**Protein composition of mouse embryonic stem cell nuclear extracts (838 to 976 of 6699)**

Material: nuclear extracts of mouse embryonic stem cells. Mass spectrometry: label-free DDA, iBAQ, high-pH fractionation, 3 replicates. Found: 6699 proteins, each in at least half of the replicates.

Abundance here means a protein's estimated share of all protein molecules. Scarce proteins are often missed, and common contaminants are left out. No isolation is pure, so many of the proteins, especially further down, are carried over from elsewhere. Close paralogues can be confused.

838. Pwp2, Periodic tryptophan protein 2 homolog [Q8BU03]	0.021%, usual location: nucleus and nucleolus
839. Cfdp1, Craniofacial development protein 1 [O88271]	0.021%, usual location: chromosome and centromere
840. Srrm1, Serine/arginine repetitive matrix protein 1 [Q52KI8]	0.021%, usual location: nucleus
841. Mre11, Double-strand break repair protein MRE11 [Q61216]	0.021%, usual location: nucleus and chromosome
842. Lig3, DNA ligase 3 [P97386]	0.021%, usual location: nucleus
843. Csnk2b, Casein kinase II subunit beta [P67871]	0.021%, usual location: nucleus
844. Btf3l4, Transcription factor BTF3 homolog 4 [Q9CQH7]	0.021%
845. Rbfox2, RNA binding protein fox-1 homolog 2 [Q8BP71]	0.021%, usual location: nucleus and cytoplasm
846. Ndufa13, NADH dehydrogenase [ubiquinone] 1 alpha subcomplex subunit 13 [Q9ERS2]	0.021%, usual location: mitochondrion and nucleus
847. Tjp1, Tight junction protein 1 [P39447]	0.021%, usual location: cell membrane and cell junction
848. Snap23, Synaptosomal-associated protein 23 [O09044]	0.021%, usual location: cell membrane and synapse
849. Nrf1, Nrf1 protein [Q99K73]	0.021%
850. Ppie, Peptidyl-prolyl cis-trans isomerase E [Q9QZH3]	0.021%, usual location: nucleus
851. Ptrh2, Peptidyl-tRNA hydrolase 2, mitochondrial [Q8R2Y8]	0.021%, usual location: mitochondrion
852. Abcf2, ATP-binding cassette sub-family F member 2 [Q99LE6]	0.02%
853. Smc4, Structural maintenance of chromosomes protein 4 [Q8CG47]	0.02%, usual location: nucleus and cytoplasm
854. Znf593, Zinc finger protein 593 [Q9DB42]	0.02%, usual location: nucleus and nucleolus
855. Pdhb, Pyruvate dehydrogenase E1 component subunit beta, mitochondrial [Q9D051]	0.02%, usual location: mitochondrion
856. Gtf2f1, General transcription factor IIF subunit 1 [Q3THK3]	0.02%, usual location: nucleus
857. Exosc10, Exosome complex component 10 [P56960]	0.02%, usual location: cytoplasm and nucleus
858. Eif3i, Eukaryotic translation initiation factor 3 subunit I [Q9QZD9]	0.02%, usual location: cytoplasm
859. Wdr33, pre-mRNA 3' end processing protein WDR33 [Q8K4P0]	0.02%, usual location: nucleus
860. Cox6a1, Cytochrome c oxidase subunit 6A1, mitochondrial [P43024]	0.02%, usual location: mitochondrion
861. Pakap, PALM2-AKAP2 fusion protein [O54931]	0.02%, usual location: apical cell membrane
862. Exosc6, Exosome complex component MTR3 [Q8BTW3]	0.02%, usual location: cytoplasm and nucleus
863. Bud31, Protein BUD31 homolog [Q6PGH1]	0.02%, usual location: nucleus
864. Nup205, Nucleoporin 205 [B9EJ54]	0.02%
865. Pdia3, Protein disulfide-isomerase A3 [P27773]	0.02%, usual location: endoplasmic reticulum and melanosome
866. Dhx33, ATP-dependent RNA helicase DHX33 [Q80VY9]	0.02%, usual location: nucleus and nucleolus
867. Tet1, Methylcytosine dioxygenase TET1 [Q3URK3]	0.02%, usual location: nucleus and chromosome
868. Nup85, Nuclear pore complex protein Nup85 [Q8R480]	0.02%, usual location: nucleus and nuclear pore complex
869. Gtf2e1, General transcription factor IIE subunit 1 [Q9D0D5]	0.02%, usual location: nucleus
870. Pom121, Nuclear envelope pore membrane protein POM 121 [Q8K3Z9]	0.02%, usual location: nucleus and nuclear pore complex
871. H1-0, Histone H1.0 [P10922]	0.02%, usual location: nucleus and chromosome
872. Cox6b1, Cytochrome c oxidase subunit 6B1 [P56391]	0.02%, usual location: mitochondrion
873. Sec61a1, Protein transport protein Sec61 subunit alpha isoform 1 [P61620]	0.02%, usual location: endoplasmic reticulum
874. Sap130, Histone deacetylase complex subunit SAP130 [Q8BIH0]	0.02%, usual location: nucleus
875. Bcap31, B-cell receptor-associated protein 31 [Q61335]	0.02%, usual location: endoplasmic reticulum
876. Arpc1b, Actin-related protein 2/3 complex subunit 1B [Q9WV32]	0.02%, usual location: cytoplasm and cytoskeleton
877. Rbm26, RNA-binding protein 26 [Q6NZN0]	0.02%
878. Luc7l2, Putative RNA-binding protein Luc7-like 2 [Q7TNC4]	0.02%, usual location: nucleus and nucleoplasm
879. Polr2h, DNA-directed RNA polymerases I, II, and III subunit RPABC3 [Q923G2]	0.02%, usual location: nucleus and nucleolus
880. Pogz, Pogo transposable element with ZNF domain [Q8BZH4]	0.02%, usual location: nucleus and chromosome
881. Prpf38a, Pre-mRNA-splicing factor 38A [Q4FK66]	0.02%, usual location: nucleus
882. Sugp1, SURP and G-patch domain-containing protein 1 [Q8CH02]	0.02%, usual location: nucleus
883. Gtf2e2, General transcription factor IIE subunit 2 [Q9D902]	0.02%, usual location: nucleus
884. S100a6, Protein S100-A6 [P14069]	0.02%, usual location: nucleus and cytoplasm
885. Stip1, Stress-induced-phosphoprotein 1 [Q60864]	0.02%, usual location: cytoplasm and nucleus
886. Pdia6, Protein disulfide-isomerase A6 [Q922R8]	0.02%, usual location: endoplasmic reticulum and cell membrane
887. LRWD1, Leucine-rich repeat and WD repeat-containing protein 1 [Q8BUI3]	0.02%, usual location: nucleus and chromosome
888. Cdk11b, Cyclin-dependent kinase 11B [P24788]	0.019%
889. Vars1, Valine--tRNA ligase [Q9Z1Q9]	0.019%
890. Ptbp2, Polypyrimidine tract-binding protein 2 [Q91Z31]	0.019%, usual location: nucleus
891. Yy1, Transcriptional repressor protein YY1 [Q00899]	0.019%, usual location: nucleus and cytoplasm
892. Dmap1, DNA methyltransferase 1-associated protein 1 [Q9JI44]	0.019%, usual location: nucleus and cytoplasm
893. Cul4b, Cullin-4B [A2A432]	0.019%, usual location: cytoplasm and nucleus
894. Plp2, Proteolipid protein 2 [Q9R1Q7]	0.019%, usual location: membrane
895. Fxr2, RNA-binding protein FXR2 [Q9WVR4]	0.019%, usual location: cytoplasm and cytoplasmic ribonucleoprotein granule
896. Lsm5, U6 snRNA-associated Sm-like protein LSm5 [P62322]	0.019%, usual location: nucleus
897. Aurkb, Aurora kinase B [O70126]	0.019%, usual location: nucleus and chromosome
898. Ckb, Creatine kinase B-type [Q04447]	0.019%, usual location: cytoplasm and cytosol
899. Orc2, Origin recognition complex subunit 2 [Q60862]	0.019%, usual location: nucleus
900. Sec13, Protein SEC13 homolog [Q9D1M0]	0.019%, usual location: cytoplasmic vesicle and copii-coated vesicle membrane
901. Ndufb11, NADH dehydrogenase [ubiquinone] 1 beta subcomplex subunit 11, mitochondrial [O09111]	0.019%, usual location: mitochondrion
902. Dlst, Dihydrolipoyllysine-residue succinyltransferase component of 2-oxoglutarate dehydrogenase complex, mitochondrial [Q9D2G2]	0.019%, usual location: mitochondrion and nucleus
903. Mta1, Metastasis associated 1 [E9PX23]	0.019%
904. Hdac2, Histone deacetylase 2 [P70288]	0.019%, usual location: nucleus and cytoplasm
905. Rpl36a, Large ribosomal subunit protein eL42 [P83882]	0.019%, usual location: cytoplasm
906. Ythdf1, YTH domain-containing family protein 1 [P59326]	0.019%, usual location: cytoplasm and p-body
907. Mthfd2, Bifunctional methylenetetrahydrofolate dehydrogenase/cyclohydrolase, mitochondrial [P18155]	0.019%, usual location: mitochondrion
908. Hnrnpll, Heterogeneous nuclear ribonucleoprotein L-like [Q921F4]	0.019%
909. Ndufa12, NADH dehydrogenase [ubiquinone] 1 alpha subcomplex subunit 12 [Q7TMF3]	0.019%, usual location: mitochondrion
910. Kif2a, Kinesin-like protein KIF2A [P28740]	0.019%, usual location: cytoplasm and cytoskeleton
911. Usp36, Ubiquitin carboxyl-terminal hydrolase 36 [B1AQJ2]	0.019%, usual location: nucleus and nucleolus
912. Bsg, Basigin [P18572]	0.019%, usual location: cell membrane and photoreceptor inner segment
913. Nup88, Nuclear pore complex protein Nup88 [Q8CEC0]	0.019%, usual location: nucleus and nuclear pore complex
914. Sdha, Succinate dehydrogenase [ubiquinone] flavoprotein subunit, mitochondrial [Q8K2B3]	0.019%, usual location: mitochondrion
915. Tfam, Transcription factor A, mitochondrial [P40630]	0.019%, usual location: mitochondrion and nucleus
916. Polr2b, DNA-directed RNA polymerase II subunit RPB2 [Q8CFI7]	0.019%, usual location: nucleus
917. Septin9, Septin-9 [Q80UG5]	0.019%, usual location: cytoplasm and cytoskeleton
918. Adnp, Activity-dependent neuroprotector homeobox protein [Q9Z103]	0.019%, usual location: nucleus and chromosome
919. Xrn2, 5'-3' exoribonuclease 2 [Q9DBR1]	0.019%, usual location: nucleus and nucleolus
920. Ldha, L-lactate dehydrogenase A chain [P06151]	0.019%, usual location: cytoplasm
921. Morf4l2, Mortality factor 4-like protein 2 [Q9R0Q4]	0.019%, usual location: nucleus
922. Eny2, Transcription and mRNA export factor ENY2 [Q9JIX0]	0.019%, usual location: nucleus and nucleoplasm
923. Upf1, Regulator of nonsense transcripts 1 [Q9EPU0]	0.018%, usual location: cytoplasm and p-body
924. Eif4g2, Eukaryotic translation initiation factor 4 gamma 2 [Q62448]	0.018%
925. Sec22b, Vesicle-trafficking protein SEC22b [O08547]	0.018%, usual location: endoplasmic reticulum and Golgi
926. Rbm15, RNA-binding protein 15 [Q0VBL3]	0.018%, usual location: nucleus and nucleoplasm
927. Txlna, Alpha-taxilin [Q6PAM1]	0.018%
928. Exosc2, Exosome complex component RRP4 [Q8VBV3]	0.018%, usual location: cytoplasm and nucleus
929. Capzb, F-actin-capping protein subunit beta [P47757]	0.018%, usual location: cytoplasm and cytoskeleton
930. Ndufa9, NADH dehydrogenase [ubiquinone] 1 alpha subcomplex subunit 9, mitochondrial [Q9DC69]	0.018%, usual location: mitochondrion
931. Csde1, Cold shock domain-containing protein E1 [Q91W50]	0.018%, usual location: cytoplasm and stress granule
932. Tp53bp1, TP53-binding protein 1 [P70399]	0.018%, usual location: nucleus and chromosome
933. Safb2, Scaffold attachment factor B2 [Q80YR5]	0.018%, usual location: cytoplasm and nucleus
934. Ylpm1, YLP motif-containing protein 1 [Q9R0I7]	0.018%, usual location: nucleus
935. Nol12, Nucleolar protein 12 [Q8BG17]	0.018%, usual location: nucleus and nucleolus
936. Brd3, Bromodomain-containing protein 3 [Q8K2F0]	0.018%, usual location: nucleus and chromosome
937. Ndufs2, NADH dehydrogenase [ubiquinone] iron-sulfur protein 2, mitochondrial [Q91WD5]	0.018%, usual location: mitochondrion
938. Ndufv2, NADH dehydrogenase [ubiquinone] flavoprotein 2, mitochondrial [Q9D6J6]	0.018%, usual location: mitochondrion
939. Isy1, Pre-mRNA-splicing factor ISY1 homolog [Q69ZQ2]	0.018%, usual location: nucleus
940. Supt6h, Transcription elongation factor SPT6 [Q62383]	0.018%, usual location: nucleus
941. Capza2, F-actin-capping protein subunit alpha-2 [P47754]	0.018%
942. Cct7, T-complex protein 1 subunit eta [P80313]	0.018%, usual location: cytoplasm
943. Hk2, Hexokinase-2 [O08528]	0.018%, usual location: mitochondrion and cytoplasm
944. Znf219, Zinc finger protein 219 [Q6IQX8]	0.018%, usual location: nucleus
945. Gnl3l, Guanine nucleotide-binding protein-like 3-like protein [Q6PGG6]	0.018%, usual location: nucleus and nucleolus
946. Exosc4, Exosome complex component RRP41 [Q921I9]	0.018%, usual location: cytoplasm and nucleus
947. Snrpg, Small nuclear ribonucleoprotein G [P62309]	0.018%, usual location: cytoplasm and cytosol
948. Ap2m1, AP-2 complex subunit mu [P84091]	0.018%, usual location: cell membrane and membrane
949. Ndufb9, NADH dehydrogenase [ubiquinone] 1 beta subcomplex subunit 9 [Q9CQJ8]	0.018%, usual location: mitochondrion
950. Sympk, Symplekin [Q80X82]	0.017%, usual location: cytoplasm and cytoskeleton
951. Cd2ap, CD2-associated protein [Q9JLQ0]	0.017%, usual location: cytoplasm and cytoskeleton
952. Rab7a, Ras-related protein Rab-7a [P51150]	0.017%, usual location: cytoplasmic vesicle and phagosome membrane
953. Ndufs3, NADH dehydrogenase [ubiquinone] iron-sulfur protein 3, mitochondrial [Q9DCT2]	0.017%, usual location: mitochondrion
954. Ogdh, 2-oxoglutarate dehydrogenase complex component E1 [Q60597]	0.017%, usual location: mitochondrion and nucleus
955. H1f10, H1 histone family, member X [Q80ZM5]	0.017%
956. Prp4k, Serine/threonine-protein kinase PRP4 homolog [Q61136]	0.017%, usual location: nucleus and chromosome
957. Spcs2, Signal peptidase complex subunit 2 [Q9CYN2]	0.017%, usual location: endoplasmic reticulum
958. Tbl3, Transducin beta-like protein 3 [Q8C4J7]	0.017%, usual location: nucleus and nucleolus
959. Ndufb10, NADH dehydrogenase [ubiquinone] 1 beta subcomplex subunit 10 [Q9DCS9]	0.017%, usual location: mitochondrion
960. Snrpe, Small nuclear ribonucleoprotein E [P62305]	0.017%, usual location: cytoplasm and cytosol
961. Ddx51, ATP-dependent RNA helicase DDX51 [Q6P9R1]	0.017%, usual location: nucleus and nucleolus
962. Cpsf2, Cleavage and polyadenylation specificity factor subunit 2 [O35218]	0.017%, usual location: nucleus
963. Eif1ax, Eukaryotic translation initiation factor 1A, X-chromosomal [Q8BMJ3]	0.017%, usual location: cytoplasm
964. Chd1, Chromodomain-helicase-DNA-binding protein 1 [P40201]	0.017%, usual location: nucleus and cytoplasm
965. Slc25a11, Mitochondrial 2-oxoglutarate/malate carrier protein [Q9CR62]	0.017%, usual location: mitochondrion
966. Lonp1, Lon protease homolog, mitochondrial [Q8CGK3]	0.017%, usual location: mitochondrion
967. Ppwd1, Peptidylprolyl isomerase domain and WD repeat-containing protein 1 [Q8CEC6]	0.017%, usual location: nucleus
968. Rrp8, Ribosomal RNA-processing protein 8 [Q9DB85]	0.017%, usual location: nucleus and nucleolus
969. Lig1, DNA ligase 1 [P37913]	0.017%, usual location: nucleus
970. Gldc, Glycine dehydrogenase (decarboxylating), mitochondrial [Q91W43]	0.017%, usual location: mitochondrion
971. Dstn, Destrin [Q9R0P5]	0.017%
972. Slc25a1, Tricarboxylate transport protein, mitochondrial [Q8JZU2]	0.017%, usual location: mitochondrion
973. Larp1, La-related protein 1 [Q6ZQ58]	0.017%, usual location: cytoplasm and cytoplasmic granule
974. Mif, Macrophage migration inhibitory factor [P34884]	0.017%, usual location: secreted and cytoplasm
975. Dync1h1, Cytoplasmic dynein 1 heavy chain 1 [Q9JHU4]	0.017%, usual location: cytoplasm and cytoskeleton
976. Rsrc2, Arginine/serine-rich coiled-coil protein 2 [A2RTL5]	0.017%